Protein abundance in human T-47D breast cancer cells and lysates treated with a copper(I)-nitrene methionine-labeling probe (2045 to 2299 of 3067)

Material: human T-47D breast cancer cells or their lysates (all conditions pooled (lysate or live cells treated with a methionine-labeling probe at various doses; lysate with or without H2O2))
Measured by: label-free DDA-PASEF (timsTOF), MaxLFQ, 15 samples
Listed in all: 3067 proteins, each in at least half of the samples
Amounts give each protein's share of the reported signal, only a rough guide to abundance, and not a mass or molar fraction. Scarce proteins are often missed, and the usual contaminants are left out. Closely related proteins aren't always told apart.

Importin-4 (IPO4)  79 ppm
Syntaxin-4 (STX4)  79 ppm
Zinc finger CCCH domain-containing protein 15 (ZC3H15)  79 ppm
Vacuolar protein sorting-associated protein 4A (VPS4A)  79 ppm
Ubiquitin carboxyl-terminal hydrolase 15 (USP15)  79 ppm
Transmembrane protein 126A (TMEM126A)  79 ppm
C-terminal-binding protein 1 (CTBP1)  79 ppm
cAMP-dependent protein kinase catalytic subunit alpha (PRKACA)  79 ppm
Mitochondrial import inner membrane translocase subunit Tim9 (TIMM9)  79 ppm
Ras-related protein R-Ras (RRAS)  79 ppm
COP9 signalosome complex subunit 7a (COPS7A)  79 ppm
CDP-diacylglycerol--inositol 3-phosphatidyltransferase (CDIPT)  79 ppm
Programmed cell death protein 10 (PDCD10)  79 ppm
Hippocalcin-like protein 1 (HPCAL1)  79 ppm
Endophilin-A2 (SH3GL1)  78 ppm
14 kDa phosphohistidine phosphatase (PHPT1)  78 ppm
Large ribosomal subunit protein uL29m (MRPL47)  78 ppm
Malonyl-CoA decarboxylase, mitochondrial (MLYCD)  78 ppm
Nuclear pore complex protein Nup88 (NUP88)  78 ppm
CUGBP Elav-like family member 1 (CELF1)  78 ppm
Protein Dr1 (DR1)  78 ppm
Gamma-soluble NSF attachment protein (NAPG)  78 ppm
Mitochondrial chaperone BCS1 (BCS1L)  78 ppm
Nitric oxide synthase-interacting protein (NOSIP)  78 ppm
Rab3 GTPase-activating protein non-catalytic subunit (RAB3GAP2)  78 ppm
G-patch domain and KOW motifs-containing protein (GPKOW)  78 ppm
N-acetylgalactosaminyltransferase 7 (GALNT7)  78 ppm
Porphobilinogen deaminase (HMBS)  78 ppm
Armadillo repeat-containing X-linked protein 3 (ARMCX3)  77 ppm
Glycerol-3-phosphate dehydrogenase 1-like protein (GPD1L)  77 ppm
NADH-ubiquinone oxidoreductase chain 5 (MT-ND5)  77 ppm
Ribosome biogenesis protein BRX1 homolog (BRIX1)  77 ppm
La-related protein 7 (LARP7)  77 ppm
Microtubule-associated protein tau (MAPT)  77 ppm
Pseudouridylate synthase 1 homolog (PUS1)  77 ppm
Serine beta-lactamase-like protein LACTB, mitochondrial (LACTB)  77 ppm
Protein PAXX (PAXX)  77 ppm
WD repeat and HMG-box DNA-binding protein 1 (WDHD1)  77 ppm
Methionine aminopeptidase 2 (METAP2)  77 ppm
Exosome complex exonuclease RRP44 (DIS3)  77 ppm
High mobility group protein HMG-I/HMG-Y (HMGA1)  77 ppm
Receptor expression-enhancing protein 6 (REEP6)  77 ppm
Iron-sulfur cluster transfer protein NUBPL (NUBPL)  77 ppm
Phosphoribosyl pyrophosphate synthase-associated protein 1 (PRPSAP1)  77 ppm
Lysophosphatidylcholine acyltransferase 1 (LPCAT1)  77 ppm
Huntingtin-interacting protein 1-related protein (HIP1R)  77 ppm
Kinesin light chain 1 (KLC1)  77 ppm
Ubiquitin-protein ligase E3A (UBE3A)  77 ppm
Endoplasmic reticulum aminopeptidase 1 (ERAP1)  76 ppm
Cleavage and polyadenylation specificity factor subunit 2 (CPSF2)  76 ppm
DBIRD complex subunit ZNF326 (ZNF326)  76 ppm
Gephyrin (GPHN)  76 ppm
Dolichyl-diphosphooligosaccharide--protein glycosyltransferase subunit MAGT1 (MAGT1)  76 ppm
CXXC motif containing zinc binding protein (CZIB)  76 ppm
Protein LZIC (LZIC)  76 ppm
Bifunctional epoxide hydrolase 2 (EPHX2)  76 ppm
Golgin subfamily A member 4 (GOLGA4)  76 ppm
Electrogenic aspartate/glutamate antiporter SLC25A12, mitochondrial (SLC25A12)  76 ppm
WASH complex subunit 2A (WASHC2A)  76 ppm
Sideroflexin-3 (SFXN3)  75 ppm
Aminoacylase-1 (ACY1)  75 ppm
Polypeptide N-acetylgalactosaminyltransferase 3 (GALNT3)  75 ppm
Mitochondrial Rho GTPase 1 (RHOT1)  75 ppm
Telomeric repeat-binding factor 2-interacting protein 1 (TERF2IP)  75 ppm
Protein FAM114A2 (FAM114A2)  75 ppm
Pre-mRNA-splicing factor SYF1 (XAB2)  75 ppm
DNA-directed RNA polymerase II subunit RPB1 (POLR2A)  75 ppm
COMM domain-containing protein 9 (COMMD9)  75 ppm
Protein OS-9 (OS9)  75 ppm
Mortality factor 4-like protein 1 (MORF4L1)  75 ppm
U3 small nucleolar RNA-interacting protein 2 (RRP9)  75 ppm
Histone-lysine N-methyltransferase SETD7 (SETD7)  75 ppm
(E3-independent) E2 ubiquitin-conjugating enzyme (UBE2O)  75 ppm
Armadillo repeat-containing protein 1 (ARMC1)  75 ppm
Translation initiation factor eIF2B subunit gamma (EIF2B3)  75 ppm
Thiopurine S-methyltransferase (TPMT)  75 ppm
Splicing regulatory glutamine/lysine-rich protein 1 (SREK1)  75 ppm
Cell adhesion molecule 1 (CADM1)  75 ppm
Oxaloacetate tautomerase FAHD2A, mitochondrial (FAHD2A)  75 ppm
Mannose-1-phosphate guanylyltransferase regulatory subunit alpha (GMPPA)  75 ppm
Zinc finger CCCH domain-containing protein 14 (ZC3H14)  75 ppm
NudC domain-containing protein 1 (NUDCD1)  75 ppm
Arfaptin-2 (ARFIP2)  74 ppm
Developmentally-regulated GTP-binding protein 2 (DRG2)  74 ppm
Protein enabled homolog (ENAH)  74 ppm
Protein LSM14 homolog A (LSM14A)  74 ppm
Sorting nexin-27 (SNX27)  74 ppm
Large ribosomal subunit protein bL32m (MRPL32)  74 ppm
Pogo transposable element with ZNF domain (POGZ)  74 ppm
Cullin-1 (CUL1)  74 ppm
Fanconi anemia group I protein (FANCI)  74 ppm
Protein LSM14 homolog B (LSM14B)  74 ppm
WD repeat-containing protein 82 (WDR82)  74 ppm
THO complex subunit 3 (THOC3)  74 ppm
Condensin complex subunit 3 (NCAPG)  74 ppm
Protein PRRC2A (PRRC2A)  74 ppm
Protein O-GlcNAcase (OGA)  74 ppm
E3 ubiquitin-protein ligase UBR4 (UBR4)  73 ppm
UAP56-interacting factor (FYTTD1)  73 ppm
Hydroxyacylglutathione hydrolase, mitochondrial (HAGH)  73 ppm
RNA polymerase II-associated protein 3 (RPAP3)  73 ppm
Integrin alpha-2 (ITGA2)  73 ppm
Hydroxymethylglutaryl-CoA synthase, cytoplasmic (HMGCS1)  73 ppm
Leucine zipper transcription factor-like protein 1 (LZTFL1)  73 ppm
Mitochondrial Rho GTPase 2 (RHOT2)  73 ppm
Serine/threonine-protein kinase N2 (PKN2)  73 ppm
N-alpha-acetyltransferase 25, NatB auxiliary subunit (NAA25)  73 ppm
Pleiotropic regulator 1 (PLRG1)  73 ppm
Charged multivesicular body protein 2a (CHMP2A)  73 ppm
Nuclear pore complex protein Nup153 (NUP153)  73 ppm
Fragile X messenger ribonucleoprotein 1 (FMR1)  73 ppm
Thiosulfate:glutathione sulfurtransferase (TSTD1)  73 ppm
Serine protease HTRA2, mitochondrial (HTRA2)  73 ppm
Glucose-6-phosphate exchanger SLC37A4 (SLC37A4)  73 ppm
CD2-associated protein (CD2AP)  73 ppm
F-box-like/WD repeat-containing protein TBL1XR1 (TBL1XR1)  73 ppm
WD repeat-containing protein 18 (WDR18)  72 ppm
5'-deoxynucleotidase HDDC2 (HDDC2)  72 ppm
Alanine--tRNA ligase, mitochondrial (AARS2)  72 ppm
Peripheral plasma membrane protein CASK (CASK)  72 ppm
ATP-dependent clpX-like chaperone, mitochondrial (CLPX)  72 ppm
SNARE-associated protein Snapin (SNAPIN)  72 ppm
Exosome complex component RRP41 (EXOSC4)  72 ppm
Mitotic spindle assembly checkpoint protein MAD1 (MAD1L1)  72 ppm
Protein PRRC2C (PRRC2C)  72 ppm
Long-chain fatty acid transport protein 4 (SLC27A4)  72 ppm
Endoplasmic reticulum membrane protein complex subunit 7 (EMC7)  72 ppm
Phosphatidate cytidylyltransferase 2 (CDS2)  72 ppm
Ubiquitin conjugation factor E4 A (UBE4A)  72 ppm
Nucleolar complex protein 2 homolog (NOC2L)  72 ppm
Reticulophagy regulator 3 (RETREG3)  72 ppm
Alpha-galactosidase A (GLA)  72 ppm
Endoplasmic reticulum mannosyl-oligosaccharide 1,2-alpha-mannosidase (MAN1B1)  72 ppm
Golgi apparatus protein 1 (GLG1)  72 ppm
Protein Hook homolog 1 (HOOK1)  72 ppm
Actin-histidine N-methyltransferase (SETD3)  72 ppm
Uridine-cytidine kinase 2 (UCK2)  72 ppm
Myosin-14 (MYH14)  72 ppm
Sulfite oxidase, mitochondrial (SUOX)  72 ppm
SWI/SNF-related matrix-associated actin-dependent regulator of chromatin subfamily E member 1 (SMARCE1)  72 ppm
Protein DPCD (DPCD)  71 ppm
Evolutionarily conserved signaling intermediate in Toll pathway, mitochondrial (ECSIT)  71 ppm
Helicase MOV-10 (MOV10)  71 ppm
Unconventional myosin-Id (MYO1D)  71 ppm
Vacuolar protein sorting-associated protein 26B (VPS26B)  71 ppm
Calmegin (CLGN)  71 ppm
WD repeat-containing protein 44 (WDR44)  71 ppm
Thimet oligopeptidase (THOP1)  71 ppm
D-glutamate cyclase, mitochondrial (DGLUCY)  71 ppm
YTH domain-containing family protein 3 (YTHDF3)  71 ppm
Cyclin-dependent kinase 7 (CDK7)  71 ppm
DNA polymerase delta catalytic subunit (POLD1)  71 ppm
Multifunctional procollagen lysine hydroxylase and glycosyltransferase LH3 (PLOD3)  71 ppm
Aspartyl aminopeptidase (DNPEP)  70 ppm
NADH dehydrogenase [ubiquinone] iron-sulfur protein 6, mitochondrial (NDUFS6)  70 ppm
NADH dehydrogenase [ubiquinone] 1 subunit C2 (NDUFC2)  70 ppm
GPI-anchor transamidase component PIGS (PIGS)  70 ppm
Calpain-2 catalytic subunit (CAPN2)  70 ppm
Striatin (STRN)  70 ppm
Vacuolar protein sorting-associated protein 4B (VPS4B)  70 ppm
Iron-sulfur cluster assembly factor IBA57, mitochondrial (IBA57)  70 ppm
DNA-directed RNA polymerase I subunit RPA1 (POLR1A)  70 ppm
Mitogen-activated protein kinase 3 (MAPK3)  70 ppm
Copper chaperone for superoxide dismutase (CCS)  70 ppm
Negative elongation factor C/D (NELFCD)  70 ppm
N-acetyl-D-glucosamine kinase (NAGK)  70 ppm
Actin-related protein 2/3 complex subunit 1A (ARPC1A)  70 ppm
Inactive tyrosine-protein kinase 7 (PTK7)  70 ppm
Nuclear pore complex protein Nup50 (NUP50)  69 ppm
Large ribosomal subunit protein bL28m (MRPL28)  69 ppm
Ribonuclease P protein subunit p30 (RPP30)  69 ppm
Golgin subfamily A member 5 (GOLGA5)  69 ppm
RUN and FYVE domain-containing protein 1 (RUFY1)  69 ppm
Protein FAM177A1 (FAM177A1)  69 ppm
Sialate O-acetylesterase (SIAE)  69 ppm
High mobility group nucleosome-binding domain-containing protein 5 (HMGN5)  69 ppm
WD repeat-containing protein 36 (WDR36)  69 ppm
U6 snRNA-associated Sm-like protein LSm7 (LSM7)  69 ppm
Interferon-induced, double-stranded RNA-activated protein kinase (EIF2AK2)  69 ppm
Microtubule-actin cross-linking factor 1, isoforms 1/2/3/4/5 (MACF1)  69 ppm
RNA-binding protein 15 (RBM15)  69 ppm
Protein HEXIM1 (HEXIM1)  69 ppm
2-oxoadipate dehydrogenase complex component E1 (DHTKD1)  69 ppm
ADP-ribosylhydrolase ARH3 (ADPRS)  69 ppm
RCC1-like G exchanging factor-like protein (RCC1L)  69 ppm
Golgi phosphoprotein 3 (GOLPH3)  69 ppm
Zinc finger protein 638 (ZNF638)  69 ppm
Oxysterol-binding protein-related protein 9 (OSBPL9)  69 ppm
Pre-mRNA 3'-end-processing factor FIP1 (FIP1L1)  69 ppm
Protein kinase C and casein kinase substrate in neurons protein 3 (PACSIN3)  69 ppm
Kunitz-type protease inhibitor 1 (SPINT1)  69 ppm
CAP-Gly domain-containing linker protein 1 (CLIP1)  69 ppm
Lymphoid-specific helicase (HELLS)  69 ppm
Plexin-B2 (PLXNB2)  69 ppm
GDP-mannose 4,6 dehydratase (GMDS)  68 ppm
Transmembrane protein 214 (TMEM214)  68 ppm
Required for meiotic nuclear division protein 1 homolog (RMND1)  68 ppm
NADH dehydrogenase [ubiquinone] 1 beta subcomplex subunit 1 (NDUFB1)  68 ppm
Signal recognition particle 19 kDa protein (SRP19)  68 ppm
Bifunctional arginine demethylase and lysyl-hydroxylase JMJD6 (JMJD6)  68 ppm
Di-N-acetylchitobiase (CTBS)  68 ppm
DNA topoisomerase 2-beta (TOP2B)  68 ppm
Small ribosomal subunit protein uS2m (MRPS2)  68 ppm
LINE-1 retrotransposable element ORF1 protein (L1RE1)  68 ppm
Ribosomal biogenesis protein LAS1L (LAS1L)  68 ppm
Protein disulfide-isomerase TMX3 (TMX3)  68 ppm
Thymocyte nuclear protein 1 (THYN1)  68 ppm
Tyrosine-protein phosphatase non-receptor type 23 (PTPN23)  68 ppm
Heat shock 70 kDa protein 13 (HSPA13)  68 ppm
Cyclin-K (CCNK)  68 ppm
CLIP-associating protein 2 (CLASP2)  67 ppm
Hepatocyte growth factor-regulated tyrosine kinase substrate (HGS)  67 ppm
Peptidyl-prolyl cis-trans isomerase D (PPID)  67 ppm
Serine/threonine-protein kinase PRP4 homolog (PRP4K)  67 ppm
Stromal interaction molecule 1 (STIM1)  67 ppm
ATP synthase mitochondrial F1 complex assembly factor 1 (ATPAF1)  67 ppm
Centrin-2 (CETN2)  67 ppm
Large ribosomal subunit protein bL21m (MRPL21)  67 ppm
Mitochondrial intermembrane space import and assembly protein 40 (CHCHD4)  67 ppm
Protein O-mannosyl-transferase TMTC3 (TMTC3)  67 ppm
Vesicle transport through interaction with t-SNAREs homolog 1B (VTI1B)  67 ppm
SWI/SNF-related matrix-associated actin-dependent regulator of chromatin subfamily A member 1 (SMARCA1)  67 ppm
Peptidyl-prolyl cis-trans isomerase-like 4 (PPIL4)  67 ppm
N-acylethanolamine-hydrolyzing acid amidase (NAAA)  67 ppm
General transcription factor IIF subunit 2 (GTF2F2)  67 ppm
Ribosome production factor 2 homolog (RPF2)  66 ppm
Negative elongation factor E (NELFE)  66 ppm
Small ribosomal subunit protein uS15m (MRPS15)  66 ppm
Interferon-inducible double-stranded RNA-dependent protein kinase activator A (PRKRA)  66 ppm
ELKS/Rab6-interacting/CAST family member 1 (ERC1)  66 ppm
FAS-associated factor 1 (FAF1)  66 ppm
Endophilin-B1 (SH3GLB1)  66 ppm
Negative elongation factor A (NELFA)  66 ppm
Oxysterol-binding protein-related protein 8 (OSBPL8)  66 ppm
NPC intracellular cholesterol transporter 1 (NPC1)  66 ppm
Procollagen-lysine,2-oxoglutarate 5-dioxygenase 1 (PLOD1)  66 ppm
SWI/SNF-related matrix-associated actin-dependent regulator of chromatin subfamily D member 2 (SMARCD2)  66 ppm
Nesprin-2 (SYNE2)  66 ppm
Zinc finger protein ZPR1 (ZPR1)  66 ppm
Tumor susceptibility gene 101 protein (TSG101)  66 ppm
ATP-binding cassette sub-family F member 2 (ABCF2)  66 ppm
Periodic tryptophan protein 1 homolog (PWP1)  66 ppm
Coiled-coil domain-containing protein 22 (CCDC22)  66 ppm
Zinc finger CCCH domain-containing protein 18 (ZC3H18)  65 ppm
Exonuclease 3'-5' domain-containing protein 2 (EXD2)  65 ppm
Phosphatidylinositol 4-kinase type 2-alpha (PI4K2A)  65 ppm
Tyrosine-protein kinase Yes (YES1)  65 ppm
WASH complex subunit 5 (WASHC5)  65 ppm
N-acetylgalactosamine-6-sulfatase (GALNS)  65 ppm
NAD(P)H dehydrogenase [quinone] 1 (NQO1)  65 ppm
Acetoacetyl-CoA synthetase (AACS)  65 ppm
Ribonuclease T2 (RNASET2)  65 ppm
Aldehyde dehydrogenase family 16 member A1 (ALDH16A1)  65 ppm
Protein O-glucosyltransferase 3 (POGLUT3)  65 ppm
MAGUK p55 subfamily member 7 (MPP7)  65 ppm